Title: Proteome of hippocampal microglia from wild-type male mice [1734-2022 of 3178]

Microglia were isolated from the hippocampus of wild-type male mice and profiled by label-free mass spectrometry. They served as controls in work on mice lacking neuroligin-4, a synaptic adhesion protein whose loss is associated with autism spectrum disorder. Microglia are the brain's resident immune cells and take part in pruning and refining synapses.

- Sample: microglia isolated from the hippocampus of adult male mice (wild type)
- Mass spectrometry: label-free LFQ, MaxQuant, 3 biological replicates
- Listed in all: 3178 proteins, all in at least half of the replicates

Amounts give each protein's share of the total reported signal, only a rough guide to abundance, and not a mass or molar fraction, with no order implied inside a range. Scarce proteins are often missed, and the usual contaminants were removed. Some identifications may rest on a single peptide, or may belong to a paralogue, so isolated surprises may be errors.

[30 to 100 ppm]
- Abcb7 (Iron-sulfur clusters transporter ABCB7, mitochondrial)
- Abcc1 (Multidrug resistance-associated protein 1)
- Abcc4 (ATP-binding cassette sub-family C member 4)
- Abcd3 (ATP-binding cassette sub-family D member 3)
- Acap2 (Arf-GAP with coiled-coil, ANK repeat and PH domain-containing protein 2)
- Acox1 (Peroxisomal acyl-coenzyme A oxidase 1)
- Acsl5 (Long-chain-fatty-acid--CoA ligase 5)
- Adam10 (Disintegrin and metalloproteinase domain-containing protein 10)
- Add3 (Gamma-adducin)
- Adprs (ADP-ribosylhydrolase ARH3)
- Adrm1 (Proteasomal ubiquitin receptor ADRM1)
- Aprt (Adenine phosphoribosyltransferase)
- Arap1 (Arf-GAP with Rho-GAP domain, ANK repeat and PH domain-containing protein 1)
- Arf5 (ADP-ribosylation factor 5)
- Arfgef2 (Brefeldin A-inhibited guanine nucleotide-exchange protein 2)
- Arhgap17 (Rho GTPase-activating protein 17)
- Arhgap27 (Rho GTPase-activating protein 27)
- Arl1 (ADP-ribosylation factor-like protein 1)
- Arl8a (ADP-ribosylation factor-like protein 8A)
- Asl (Argininosuccinate lyase)
- Asrgl1 (Isoaspartyl peptidase/L-asparaginase)
- Atp1b2 (Sodium/potassium-transporting ATPase subunit beta-2)
- Atp5mk (ATP synthase F(0) complex subunit k, mitochondrial)
- Atp6v1f (V-type proton ATPase subunit F)
- Atp6v1g1 (V-type proton ATPase subunit G 1)
- Atrx (Transcriptional regulator ATRX)
- Auh (Methylglutaconyl-CoA hydratase, mitochondrial)
- Bacc1 (BPTF-associated chromatin complex component 1)
- Bckdha (2-oxoisovalerate dehydrogenase subunit alpha, mitochondrial)
- Bckdhb (2-oxoisovalerate dehydrogenase subunit beta, mitochondrial)
- Bud31 (Protein BUD31 homolog)
- Ca14 (Carbonic anhydrase 14)
- Card9 (Caspase recruitment domain-containing protein 9)
- Cars1 (Cysteine--tRNA ligase, cytoplasmic)
- Casp6 (Caspase-6)
- Cbln4 (Cerebellin-4)
- Cbr4 (3-oxoacyl-[acyl-carrier-protein] reductase)
- Cd68 (Macrosialin)
- Cd81 (CD81 antigen)
- Cdc73 (Parafibromin)
- Cdk5 (Cyclin-dependent kinase 5)
- Cetn2 (Centrin-2)
- Cherp (Calcium homeostasis endoplasmic reticulum protein)
- Chlsn (Cholesin)
- Clip2 (CAP-Gly domain-containing linker protein 2)
- Cnrip1 (CB1 cannabinoid receptor-interacting protein 1)
- Cntn1 (Contactin-1)
- Commd1 (COMM domain-containing protein 1)
- Commd2 (COMM domain-containing protein 2)
- Commd6 (COMM domain-containing protein 6)
- Comtd1 (Catechol O-methyltransferase domain-containing protein 1)
- Cops7b (COP9 signalosome complex subunit 7b)
- Coro7 (Coronin-7)
- Cpne2 (Copine-2)
- Cpsf3 (Cleavage and polyadenylation specificity factor subunit 3)
- Crkl (Crk-like protein)
- Crlf3 (Cytokine receptor-like factor 3)
- Crnkl1 (Crooked neck-like protein 1)
- Csnk2a2 (Casein kinase II subunit alpha')
- Ctage5 (cTAGE family member 5)
- Ctbp2 (C-terminal-binding protein 2)
- Ctnnd1 (Catenin delta-1)
- Ctr9 (RNA polymerase-associated protein CTR9 homolog)
- Cyfip2 (Cytoplasmic FMR1-interacting protein 2)
- Ddx19a (ATP-dependent RNA helicase DDX19A)
- Des (Desmin)
- Dhrs4 (Dehydrogenase/reductase SDR family member 4)
- Diaph2 (Protein diaphanous homolog 2)
- Dis3 (Exosome complex exonuclease RRP44)
- Dkc1 (H/ACA ribonucleoprotein complex subunit DKC1)
- Dnaja3 (DnaJ homolog subfamily A member 3, mitochondrial)
- Dnaja4 (DnaJ homolog subfamily A member 4)
- Dock1 (Dedicator of cytokinesis protein 1)
- Dock7 (Dedicator of cytokinesis protein 7)
- Dpp9 (Dipeptidyl peptidase 9)
- Dusp3 (Dual specificity protein phosphatase 3)
- Dync1i2 (Cytoplasmic dynein 1 intermediate chain 2)
- Dynlrb1 (Dynein light chain roadblock-type 1)
- Eif1ax (Eukaryotic translation initiation factor 1A, X-chromosomal)
- Emb (Embigin)
- Emc7 (Endoplasmic reticulum membrane protein complex subunit 7)
- Engase (Cytosolic endo-beta-N-acetylglucosaminidase)
- Epn3 (Epsin-3)
- Eps8l2 (Epidermal growth factor receptor kinase substrate 8-like protein 2)
- Ero1a (ERO1-like protein alpha)
- Exoc2 (Exocyst complex component 2)
- Exoc4 (Exocyst complex component 4)
- Exog (Nuclease EXOG, mitochondrial)
- Exosc2 (Exosome complex component RRP4)
- Fabp5 (Fatty acid-binding protein 5)
- Fahd2a (Oxaloacetate tautomerase Fahd2a, mitochondrial)
- Fam114a2 (Protein FAM114A2)
- Fam136a (Protein FAM136A)
- Fdps (Farnesyl pyrophosphate synthase)
- Fmnl3 (Formin-like protein 3)
- Fn3krp (Ketosamine-3-kinase)
- Frg1 (Protein FRG1)
- Fubp3 (Far upstream element (FUSE) binding protein 3)
- Gak (Cyclin-G-associated kinase)
- Gbp2 (Guanylate-binding protein 2)
- Gfm1 (Elongation factor G, mitochondrial)
- Gla (Alpha-galactosidase A)
- Gmppb (Mannose-1-phosphate guanylyltransferase catalytic subunit beta)
- Gripap1 (GRIP1-associated protein 1)
- Gyg1 (Glycogenin-1)
- H2-D1 (H-2 class I histocompatibility antigen, D-B alpha chain)
- Hagh (Hydroxyacylglutathione hydrolase, mitochondrial)
- Hars2 (Histidine--tRNA ligase, mitochondrial)
- Hgs (Hepatocyte growth factor-regulated tyrosine kinase substrate)
- Hip1 (Huntingtin-interacting protein 1)
- Hsd17b8 ((3R)-3-hydroxyacyl-CoA dehydrogenase)
- Hspa4l (Heat shock 70 kDa protein 4L)
- Hspb1 (Heat shock protein beta-1)
- Htatsf1 (17S U2 SnRNP complex component HTATSF1)
- Huwe1 (E3 ubiquitin-protein ligase HUWE1)
- Igbp1 (Immunoglobulin-binding protein 1)
- Ilvbl (2-hydroxyacyl-CoA lyase 2)
- Impdh2 (Inosine-5'-monophosphate dehydrogenase 2)
- Inpp1 (Inositol polyphosphate 1-phosphatase)
- Irf2bpl (Probable E3 ubiquitin-protein ligase IRF2BPL)
- Irf5 (Interferon regulatory factor 5)
- Isca2 (Iron-sulfur cluster assembly 2 homolog, mitochondrial)
- Isg15 (Ubiquitin-like protein ISG15)
- Isoc1 (Isochorismatase domain-containing protein 1)
- Lancl1 (Glutathione S-transferase LANCL1)
- Lars1 (Leucine--tRNA ligase, cytoplasmic)
- Lcp2 (Lymphocyte cytosolic protein 2)
- Lpxn (Leupaxin)
- Lrrc57 (Leucine-rich repeat-containing protein 57)
- Ltf (Lactotransferrin)
- Lxn (Latexin)
- Lypla2 (Acyl-protein thioesterase 2)
- Lyz2 (Lysozyme C-2)
- Lzic (Protein LZIC)
- Lztfl1 (Leucine zipper transcription factor-like protein 1)
- Mat2a (S-adenosylmethionine synthase isoform type-2)
- Mat2b (Methionine adenosyltransferase 2 subunit beta)
- Mavs (Mitochondrial antiviral-signaling protein)
- Mbp (Myelin basic protein)
- Memo1 (Protein MEMO1)
- Mix23 (Protein MIX23)
- Morc3 (MORC family CW-type zinc finger protein 3)
- Morf4l1 (Mortality factor 4-like protein 1)
- Mpdz (Multiple PDZ domain protein)
- Mpp1 (55 kDa erythrocyte membrane protein)
- Mpp7 (MAGUK p55 subfamily member 7)
- Mri1 (Methylthioribose-1-phosphate isomerase)
- Mrpl46 (Large ribosomal subunit protein mL46)
- Msh2 (DNA mismatch repair protein Msh2)
- Msrb2 (Methionine-R-sulfoxide reductase B2, mitochondrial)
- Mtch2 (Mitochondrial carrier homolog 2)
- Myo1d (Unconventional myosin-Id)
- Ncald (Neurocalcin-delta)
- Ncbp1 (Nuclear cap-binding protein subunit 1)
- Nceh1 (Neutral cholesterol ester hydrolase 1)
- Nckap1 (Nck-associated protein 1)
- Ndufb3 (NADH dehydrogenase [ubiquinone] 1 beta subcomplex subunit 3)
- Ndufb5 (NADH dehydrogenase [ubiquinone] 1 beta subcomplex subunit 5, mitochondrial)
- Ndufb6 (NADH dehydrogenase [ubiquinone] 1 beta subcomplex subunit 6)
- Ndufb8 (NADH dehydrogenase [ubiquinone] 1 beta subcomplex subunit 8, mitochondrial)
- Nenf (Neudesin)
- Nfs1 (Cysteine desulfurase)
- Nhlrc2 (NHL repeat-containing protein 2)
- Nhlrc3 (NHL repeat-containing protein 3)
- Niban1 (Protein Niban 1)
- Nmi (N-myc-interactor)
- Nsun2 (RNA cytosine C(5)-methyltransferase NSUN2)
- Nudt16 (U8 snoRNA-decapping enzyme)
- Nup54 (Nuclear pore complex protein Nup54)
- Nup58 (Nucleoporin p58/p45)
- Osbpl1a (Oxysterol-binding protein-related protein 1)
- Osbpl9 (Oxysterol-binding protein-related protein 9)
- Osgep (tRNA N6-adenosine threonylcarbamoyltransferase)
- Pabpc4 (Polyadenylate-binding protein)
- Pacsin1 (Protein kinase C and casein kinase substrate in neurons protein 1)
- Papola (Poly(A) polymerase alpha)
- Pcbd2 (Pterin-4-alpha-carbinolamine dehydratase 2)
- Pdcd5 (Programmed cell death protein 5)
- Pdhx (Pyruvate dehydrogenase protein X component, mitochondrial)
- Pdlim4 (PDZ and LIM domain protein 4)
- Pds5a (Sister chromatid cohesion protein PDS5 homolog A)
- Pecr (Peroxisomal trans-2-enoyl-CoA reductase)
- Pfdn1 (Prefoldin subunit 1)
- Pgrmc2 (Membrane-associated progesterone receptor component 2)
- Pigs (GPI-anchor transamidase component PIGS)
- Pip4k2b (Phosphatidylinositol 5-phosphate 4-kinase type-2 beta)
- Pkn1 (Serine/threonine-protein kinase N1)
- Pla2g4a (Cytosolic phospholipase A2)
- Plcl1 (Inactive phospholipase C-like protein 1)
- Pmpcb (Mitochondrial-processing peptidase subunit beta)
- Pnpt1 (Polyribonucleotide nucleotidyltransferase 1, mitochondrial)
- Ppih (Peptidyl-prolyl cis-trans isomerase H)
- Ppil1 (Peptidyl-prolyl cis-trans isomerase-like 1)
- Ppp1r14b (Protein phosphatase 1 regulatory subunit 14B)
- Ppp2r5c (Serine/threonine-protein phosphatase 2A 56 kDa regulatory subunit gamma isoform)
- Prkca (Protein kinase C alpha type)
- Prpf38b (Pre-mRNA-splicing factor 38B)
- Prpf6 (Pre-mRNA-processing factor 6)
- Prps1 (Ribose-phosphate pyrophosphokinase 1)
- Psmb5 (Proteasome subunit beta type-5)
- Ptp4a2 (Protein tyrosine phosphatase type IVA 2)
- Pxn (Paxillin)
- Pycr2 (Pyrroline-5-carboxylate reductase 2)
- Qrich1 (Transcriptional regulator QRICH1)
- Rab32 (Ras-related protein Rab-32)
- Rab3a (Ras-related protein Rab-3A)
- Rab6a (Ras-related protein Rab-6A)
- Rac2 (Ras-related C3 botulinum toxin substrate 2)
- Rad50 (DNA repair protein RAD50)
- Rassf2 (Ras association domain-containing protein 2)
- Rbm47 (RNA-binding protein 47)
- Rdh5 (Retinol dehydrogenase 5)
- Rexo2 (Oligoribonuclease, mitochondrial)
- Rnf114 (E3 ubiquitin-protein ligase RNF114)
- Rnmt (mRNA cap guanine-N(7) methyltransferase)
- Rpa1 (Replication protein A 70 kDa DNA-binding subunit)
- Rpa2 (Replication protein A 32 kDa subunit)
- Rpl31 (Large ribosomal subunit protein eL31)
- Rpl35a (Large ribosomal subunit protein eL33)
- Rraga/Rragb (Ras-related GTP-binding protein A)
- Rras (Ras-related protein R-Ras)
- Rsf1 (Remodeling and spacing factor 1)
- Rufy1 (RUN and FYVE domain-containing protein 1)
- S100b (Protein S100-B)
- Sap18 (Histone deacetylase complex subunit SAP18)
- Scrn2 (Secernin-2)
- Scrn3 (Secernin-3)
- Sdf4 (45 kDa calcium-binding protein)
- Sec24b (SEC24 homolog B, COPII coat complex component)
- Sec63 (Translocation protein SEC63 homolog)
- Septin10 (Septin-10)
- Septin8 (Septin-8)
- Serhl (Serine hydrolase-like protein)
- Sfxn1 (Sideroflexin-1)
- Shmt2 (Serine hydroxymethyltransferase, mitochondrial)
- Sin3a (Paired amphipathic helix protein Sin3a)
- Slc12a4 (Solute carrier family 12 member 4)
- Slc27a1 (Long-chain fatty acid transport protein 1)
- Slc2a1 (Solute carrier family 2, facilitated glucose transporter member 1)
- Slc38a3 (Sodium-coupled neutral amino acid transporter 3)
- Snf8 (Vacuolar-sorting protein SNF8)
- Snw1 (SNW domain-containing protein 1)
- Spcs3 (Signal peptidase complex subunit 3)
- Srp14 (Signal recognition particle 14 kDa protein)
- Srp9 (Signal recognition particle 9 kDa protein)
- Srsf4 (Serine/arginine-rich splicing factor 4)
- Ssr1 (Translocon-associated protein subunit alpha)
- Stk24 (Serine/threonine-protein kinase 24)
- Stk4 (Serine/threonine-protein kinase 4)
- Stx16 (Syntaxin-16)
- Suox (Sulfite oxidase, mitochondrial)
- Tf (Serotransferrin)
- Timm50 (Mitochondrial import inner membrane translocase subunit TIM50)
- Tjp2 (Tight junction protein 2)
- Tlr3 (Toll-like receptor 3)
- Tmem30a (Cell cycle control protein 50A)
- Tmt1a (Methyltransferase like 7A1)
- Tmx3 (Protein disulfide-isomerase TMX3)
- Tnfaip8 (Tumor necrosis factor alpha-induced protein 8)
- Tpd52l2 (Tumor protein D54)
- Tppp3 (Tubulin polymerization-promoting protein family member 3)
- Tra2a (Transformer-2 protein homolog alpha)
- Trappc6b (Trafficking protein particle complex subunit 6B)
- Trex1 (Three-prime repair exonuclease 1)
- Trmt112 (Multifunctional methyltransferase subunit TRM112-like protein)
- Trnt1 (CCA tRNA nucleotidyltransferase 1, mitochondrial)
- Tubb4a (Tubulin beta-4A chain)
- Txnrd2 (Thioredoxin reductase 2, mitochondrial)
- Uba5 (Ubiquitin-like modifier-activating enzyme 5)
- Uba6 (Ubiquitin-like modifier-activating enzyme 6)
- Ube2z (Ubiquitin-conjugating enzyme E2 Z)
- Ubr4 (E3 ubiquitin-protein ligase UBR4)
- Ufd1 (Ubiquitin recognition factor in ER-associated degradation protein 1)
- Ufsp2 (Ufm1-specific protease 2)
- Uqcrq (Cytochrome b-c1 complex subunit 8)
- Urod (Uroporphyrinogen decarboxylase)
- Vps11 (Vacuolar protein sorting-associated protein 11 homolog)
- Vps13c (Intermembrane lipid transfer protein VPS13C)
- Vps18 (Vacuolar protein sorting-associated protein 18 homolog)
- Vps25 (Vacuolar protein-sorting-associated protein 25)
- Vps28 (Vacuolar protein sorting-associated protein 28 homolog)
- Vps36 (Vacuolar protein-sorting-associated protein 36)
- Vrk1 (Serine/threonine-protein kinase VRK1)
- Vta1 (Vacuolar protein sorting-associated protein VTA1 homolog)
- Wdfy1 (WD repeat and FYVE domain-containing protein 1)
- Wdfy4 (WD repeat- and FYVE domain-containing protein 4)
- Zfr (Zinc finger RNA-binding protein)
- Znf207 (BUB3-interacting and GLEBS motif-containing protein ZNF207)
- Znf638 (Zinc finger protein 638)